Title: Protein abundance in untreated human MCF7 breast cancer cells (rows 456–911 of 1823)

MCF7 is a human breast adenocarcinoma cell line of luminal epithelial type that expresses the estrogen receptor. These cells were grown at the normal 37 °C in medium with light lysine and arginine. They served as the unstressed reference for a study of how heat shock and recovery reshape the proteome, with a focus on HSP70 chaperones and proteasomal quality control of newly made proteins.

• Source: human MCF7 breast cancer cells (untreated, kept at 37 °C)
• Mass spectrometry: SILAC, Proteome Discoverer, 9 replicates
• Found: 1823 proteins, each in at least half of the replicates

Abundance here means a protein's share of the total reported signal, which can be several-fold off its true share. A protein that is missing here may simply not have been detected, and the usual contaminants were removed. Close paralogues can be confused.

• NASP — 250 ppm
• ANP32B — 250 ppm
• NDUFS3 — 250 ppm
• SFXN1 — 250 ppm
• CBR1 — 240 ppm
• PSMD7 — 240 ppm
• PRKDC — 240 ppm
• SAR1A — 240 ppm
• TARDBP — 240 ppm
• H3-3A — 240 ppm, found in 5 of 9
• EPRS1 — 240 ppm
• VARS1 — 240 ppm
• USP14 — 240 ppm
• FBL — 240 ppm
• ALDH18A1 — 240 ppm
• UBAP2L — 240 ppm
• PSMD1 — 230 ppm
• STMN1 — 230 ppm
• DDX39A — 230 ppm
• ST13 — 230 ppm
• TSFM — 230 ppm
• DLAT — 230 ppm
• HNRNPH3 — 230 ppm
• DARS2 — 230 ppm
• GOT1 — 230 ppm
• EIF3D — 230 ppm
• RPS25 — 230 ppm
• TRA2B — 230 ppm
• MRPL12 — 230 ppm
• RTCB — 230 ppm
• DNAJA1 — 230 ppm
• RAB5C — 230 ppm
• BTF3 — 220 ppm
• CTTN — 220 ppm
• CDH1 — 220 ppm
• RPS2 — 220 ppm
• H1-0 — 220 ppm
• CIRBP — 220 ppm
• CKAP4 — 220 ppm
• SSRP1 — 220 ppm
• CPSF6 — 220 ppm
• PSME3 — 220 ppm
• SF3B4 — 210 ppm, found in 8 of 9
• GARS1 — 210 ppm
• APMAP — 210 ppm
• HK1 — 210 ppm
• PSMA6 — 210 ppm
• KPNA2 — 210 ppm
• DHTKD1 — 210 ppm
• HNRNPUL2 — 210 ppm
• ASS1 — 210 ppm
• CRABP2 — 210 ppm
• PSMB1 — 210 ppm
• PSMD14 — 210 ppm
• IQGAP1 — 210 ppm
• FIS1 — 210 ppm
• STOML2 — 210 ppm
• TXN — 210 ppm
• ACAT1 — 210 ppm
• SRP54 — 200 ppm
• USP39 — 200 ppm
• RPL36 — 200 ppm
• DDX3X — 200 ppm
• WARS1 — 200 ppm
• PDCD6IP — 200 ppm
• DIAPH1 — 200 ppm
• DEK — 200 ppm
• RBM3 — 200 ppm, found in 8 of 9
• EIF2S3 — 200 ppm
• ATL3 — 200 ppm
• XPO5 — 200 ppm
• CYC1 — 200 ppm
• RPS19 — 200 ppm
• RPS15A — 200 ppm
• UQCRFS1 — 200 ppm
• PSMA3 — 200 ppm
• MOGS — 190 ppm
• EIF3L — 190 ppm
• HNRNPUL1 — 190 ppm
• PSMD13 — 190 ppm
• TPD52L2 — 190 ppm
• DPY30 — 190 ppm
• TPD52 — 190 ppm
• PPP2CA — 190 ppm, found in 7 of 9
• FAF2 — 190 ppm
• RPS20 — 190 ppm
• VPS4B — 190 ppm
• TOMM22 — 190 ppm
• SLC7A5 — 190 ppm
• COX7A2 — 190 ppm, found in 8 of 9
• PLIN3 — 190 ppm
• EIF5 — 190 ppm
• EIF3M — 190 ppm
• PDHA1 — 190 ppm
• ADH5 — 190 ppm
• RPL38 — 190 ppm
• H1-10 — 190 ppm
• OTUB1 — 190 ppm
• MAGOHB — 180 ppm
• TSN — 180 ppm
• SDHA — 180 ppm
• RPL8 — 180 ppm, found in 8 of 9
• TIMM44 — 180 ppm
• SLC25A1 — 180 ppm
• TLN1 — 180 ppm
• CYB5R3 — 180 ppm
• DCXR — 180 ppm
• GNAS — 180 ppm
• ECI1 — 180 ppm
• UBE2L3 — 180 ppm, found in 6 of 9
• UBQLN1 — 180 ppm
• WDR1 — 180 ppm
• CORO1B — 180 ppm
• COPB1 — 180 ppm
• STARD10 — 180 ppm
• NOMO2 — 180 ppm
• RPS14 — 180 ppm
• SEPTIN2 — 180 ppm
• BLVRA — 180 ppm
• MARS1 — 180 ppm
• EIF2S1 — 180 ppm
• DLST — 170 ppm
• LONP1 — 170 ppm
• EIF3CL — 170 ppm
• LMAN1 — 170 ppm
• NAXE — 170 ppm
• RPL24 — 170 ppm
• DHCR7 — 170 ppm
• ESYT2 — 170 ppm
• CNDP2 — 170 ppm
• DDX6 — 170 ppm
• CYB5B — 170 ppm
• UPF1 — 170 ppm
• CAPRIN1 — 170 ppm
• PMPCA — 170 ppm
• ACAA1 — 170 ppm
• FABP5 — 170 ppm
• ETF1 — 170 ppm
• TMX1 — 170 ppm
• VBP1 — 170 ppm
• CAD — 170 ppm
• CA12 — 170 ppm
• RPL15 — 170 ppm
• GSTO1 — 170 ppm
• ATP6V1A — 160 ppm
• KTN1 — 160 ppm
• SRM — 160 ppm
• IARS2 — 160 ppm
• DSTN — 160 ppm
• SORD — 160 ppm
• PFDN5 — 160 ppm
• PSMB4 — 160 ppm
• H3C1 — 160 ppm, found in 6 of 9
• CCDC47 — 160 ppm
• VPS35 — 160 ppm
• TACO1 — 160 ppm
• MRPS31 — 160 ppm
• SELENBP1 — 160 ppm
• FEN1 — 160 ppm
• RPS6 — 160 ppm
• DCTN2 — 160 ppm
• RPL13 — 160 ppm
• NOLC1 — 160 ppm, found in 8 of 9
• RAB10 — 160 ppm, found in 8 of 9
• DAP3 — 150 ppm
• ACTL6A — 150 ppm
• PMPCB — 150 ppm
• CHD4 — 150 ppm
• HPRT1 — 150 ppm
• MYL12B — 150 ppm
• PSMA1 — 150 ppm
• RPL17 — 150 ppm
• SPTBN1 — 150 ppm
• POR — 150 ppm
• SRRM2 — 150 ppm
• GCSH — 150 ppm, found in 8 of 9
• UBA2 — 150 ppm
• USP7 — 150 ppm
• RPS28 — 150 ppm, found in 8 of 9
• RRM1 — 150 ppm
• NSDHL — 150 ppm
• RALY — 150 ppm
• SNRPA — 150 ppm
• DPP3 — 150 ppm
• EIF4H — 140 ppm
• TRIM25 — 140 ppm
• NOP2 — 140 ppm
• PAFAH1B3 — 140 ppm
• SARS1 — 140 ppm
• UQCRH — 140 ppm
• CSTB — 140 ppm
• SART1 — 140 ppm
• RAB6A — 140 ppm
• SF3B1 — 140 ppm
• PPIF — 140 ppm
• ATP1B3 — 140 ppm
• SAE1 — 140 ppm
• SRRT — 140 ppm
• GNPNAT1 — 140 ppm
• MCCC2 — 140 ppm
• HARS1 — 140 ppm
• EWSR1 — 140 ppm
• SNRPA1 — 140 ppm
• BAG6 — 140 ppm
• NAPA — 140 ppm
• CYCS — 140 ppm
• MCTS1 — 140 ppm
• QARS1 — 140 ppm
• DNPH1 — 140 ppm
• HIBADH — 140 ppm
• RPL32 — 140 ppm, found in 8 of 9
• ANXA7 — 140 ppm
• FARSB — 140 ppm
• RNPS1 — 140 ppm
• NDUFA4 — 140 ppm, found in 8 of 9
• NDUFA9 — 140 ppm
• RBBP4 — 140 ppm
• SRSF2 — 140 ppm
• GLOD4 — 140 ppm
• RPL27A — 130 ppm, found in 8 of 9
• RPS24 — 130 ppm
• PRMT5 — 130 ppm
• RAB18 — 130 ppm
• SLC2A1 — 130 ppm
• PYCR1 — 130 ppm
• HDAC1 — 130 ppm
• ARCN1 — 130 ppm
• COX4I1 — 130 ppm
• NDUFB10 — 130 ppm
• AP2B1 — 130 ppm
• UMPS — 130 ppm
• EIF6 — 130 ppm
• EIF3I — 130 ppm
• ABAT — 130 ppm
• ACADVL — 130 ppm
• HM13 — 130 ppm
• MRPS35 — 130 ppm
• VAT1 — 130 ppm
• OCIAD1 — 130 ppm
• TMED2 — 130 ppm, found in 8 of 9
• DCTPP1 — 130 ppm
• BDH1 — 130 ppm
• TNPO2 — 130 ppm
• TUBA1A — 130 ppm, found in 5 of 9
• HDLBP — 130 ppm
• DBN1 — 130 ppm
• LARP1 — 130 ppm
• DDX46 — 130 ppm
• NSUN2 — 130 ppm
• PITRM1 — 130 ppm
• TARS1 — 130 ppm
• AIMP1 — 130 ppm
• UGDH — 120 ppm
• HNRNPH2 — 120 ppm
• CSTF1 — 120 ppm
• TM9SF2 — 120 ppm, found in 8 of 9
• NDUFA5 — 120 ppm, found in 8 of 9
• NSF — 120 ppm
• AP2A1 — 120 ppm, found in 8 of 9
• AP1G1 — 120 ppm
• CD81 — 120 ppm, found in 7 of 9
• RBM39 — 120 ppm
• SLC25A3 — 120 ppm
• RPL10 — 120 ppm
• RPL13A — 120 ppm
• SNRNP70 — 120 ppm
• PPM1G — 120 ppm
• HDHD5 — 120 ppm
• RANGAP1 — 120 ppm
• UBTF — 120 ppm
• GNB1 — 120 ppm, found in 7 of 9
• DNAJA2 — 120 ppm, found in 7 of 9
• MTREX — 120 ppm
• PFKM — 120 ppm
• ATP5F1D — 120 ppm
• RBM25 — 120 ppm
• SYPL1 — 120 ppm
• ANXA4 — 120 ppm
• SLC25A6 — 120 ppm
• FECH — 120 ppm
• ARPC2 — 120 ppm
• GLG1 — 120 ppm
• UBE2V1 — 120 ppm
• GSPT1 — 110 ppm
• PDCD6 — 110 ppm
• PTGES2 — 110 ppm
• SMU1 — 110 ppm
• PNPT1 — 110 ppm
• LSM4 — 110 ppm
• RO60 — 110 ppm
• GRWD1 — 110 ppm, found in 8 of 9
• ARHGDIA — 110 ppm, found in 8 of 9
• SRSF10 — 110 ppm
• PYGB — 110 ppm
• SEC24C — 110 ppm
• PAFAH1B2 — 110 ppm
• EIF3E — 110 ppm
• THUMPD1 — 110 ppm, found in 8 of 9
• RSL1D1 — 110 ppm
• LSM8 — 110 ppm
• TMCO1 — 110 ppm
• RPL18A — 110 ppm
• TUBA1C — 110 ppm
• GBA1 — 110 ppm
• GRSF1 — 110 ppm
• LMNB2 — 110 ppm
• ERP44 — 110 ppm
• SEC11A — 110 ppm
• SUB1 — 110 ppm, found in 8 of 9
• RAB3D — 110 ppm, found in 7 of 9
• COX6B1 — 110 ppm
• FAHD1 — 110 ppm
• CLUH — 110 ppm
• RPA1 — 110 ppm
• MRPL44 — 110 ppm
• TCERG1 — 110 ppm
• ADK — 110 ppm
• AIP — 100 ppm
• TMEM43 — 100 ppm
• CAPZA2 — 100 ppm
• TMEM205 — 100 ppm, found in 8 of 9
• DDX23 — 100 ppm
• RAD23A — 100 ppm
• PFDN2 — 100 ppm
• GLRX3 — 100 ppm
• XRN2 — 100 ppm
• ARPC1B — 100 ppm
• U2AF1 — 100 ppm, found in 8 of 9
• NCBP1 — 100 ppm
• ABCF1 — 100 ppm
• ARHGAP1 — 100 ppm, found in 7 of 9
• ALDH3A2 — 100 ppm
• PSMB5 — 100 ppm
• FKBP3 — 100 ppm
• RPS9 — 100 ppm
• SMC3 — 100 ppm
• DNMT1 — 100 ppm
• PCBP3 — 100 ppm
• ATP5MG — 100 ppm, found in 8 of 9
• BUB3 — 99 ppm
• CDC5L — 99 ppm
• NUDT5 — 99 ppm
• ACAD9 — 99 ppm
• SEPTIN7 — 99 ppm
• VCL — 99 ppm
• SRSF6 — 99 ppm
• TOR1AIP1 — 98 ppm
• DAZAP1 — 98 ppm
• S100A16 — 97 ppm, found in 8 of 9
• BCCIP — 97 ppm
• LSM2 — 96 ppm
• EIF3K — 94 ppm
• SPCS2 — 94 ppm
• PCYT1A — 93 ppm
• SCD — 93 ppm
• PYCARD — 93 ppm
• PSMB2 — 93 ppm, found in 7 of 9
• RBM14 — 93 ppm
• ACTR2 — 92 ppm
• MAPRE1 — 92 ppm
• GORASP2 — 92 ppm
• NHERF1 — 92 ppm
• TPM2 — 91 ppm, found in 6 of 9
• KPNA4 — 91 ppm
• KDM1A — 91 ppm
• F11R — 90 ppm, found in 7 of 9
• PUS7 — 90 ppm
• FKBP10 — 90 ppm
• OAT — 89 ppm
• GSTK1 — 89 ppm
• AIMP2 — 88 ppm
• DNAJB11 — 88 ppm
• LAMTOR1 — 88 ppm
• LXN — 88 ppm
• NDUFA13 — 88 ppm
• ARPC4 — 88 ppm
• PPT1 — 88 ppm, found in 8 of 9
• TXNRD1 — 87 ppm
• CTNND1 — 87 ppm
• KYNU — 87 ppm
• ACTR1A — 87 ppm
• MAP4 — 86 ppm
• KIF5B — 86 ppm
• RPS21 — 86 ppm, found in 8 of 9
• GFM1 — 85 ppm
• STRAP — 85 ppm
• SUCLG2 — 85 ppm
• PDAP1 — 85 ppm
• TACSTD2 — 85 ppm
• GYG1 — 85 ppm
• BCAT2 — 85 ppm
• CD47 — 85 ppm
• RPL21 — 84 ppm
• NUDC — 84 ppm
• RAC1 — 84 ppm
• UBE2K — 83 ppm, found in 8 of 9
• CAPZB — 83 ppm
• TPD52L1 — 83 ppm
• NPM3 — 83 ppm
• DNPEP — 81 ppm
• CORO1C — 81 ppm
• COPG1 — 81 ppm, found in 8 of 9
• DYNC1H1 — 81 ppm
• SEC13 — 80 ppm
• AFG3L2 — 80 ppm
• RBM12 — 80 ppm
• TPBG — 80 ppm
• RCN2 — 79 ppm
• HMGB3 — 79 ppm, found in 8 of 9
• NDUFV1 — 78 ppm, found in 7 of 9
• RBM4 — 78 ppm
• CSTF3 — 78 ppm
• BCLAF1 — 77 ppm, found in 7 of 9
• CAPN1 — 77 ppm
• SCRIB — 77 ppm
• YWHAH — 77 ppm
• XPOT — 77 ppm
• PRPF4 — 77 ppm
• LCP1 — 77 ppm, found in 8 of 9
• EIF1 — 77 ppm, found in 8 of 9
• SLC25A10 — 77 ppm
• DYNLL1 — 77 ppm, found in 7 of 9
• TXN2 — 76 ppm
• RAB5A — 76 ppm, found in 8 of 9
• NUP62 — 76 ppm, found in 8 of 9
• CTNNB1 — 76 ppm
• PSIP1 — 76 ppm
• WDR77 — 76 ppm
• NRAS — 75 ppm
• GSTZ1 — 75 ppm, found in 6 of 9
• TRIM33 — 75 ppm
• DNAJB1 — 75 ppm
• SEPHS1 — 75 ppm
• HSBP1 — 74 ppm, found in 5 of 9
• EXOSC2 — 73 ppm
• PFDN4 — 73 ppm
• SEPTIN9 — 73 ppm
• MTDH — 73 ppm
• EIF3G — 73 ppm
• NDUFS2 — 72 ppm
• TXNDC12 — 72 ppm
• VAPB — 72 ppm
• UBQLN4 — 72 ppm
• NDUFV2 — 72 ppm
• SCARB2 — 72 ppm, found in 8 of 9
• AGK — 72 ppm
• ELAC2 — 71 ppm
• RALA — 71 ppm
• ACIN1 — 71 ppm
• ERH — 71 ppm
• ITGB1 — 71 ppm
• SSR1 — 71 ppm
• METAP1 — 70 ppm
• TM9SF4 — 70 ppm
• RMDN1 — 70 ppm, found in 8 of 9
• SEC23B — 70 ppm, found in 8 of 9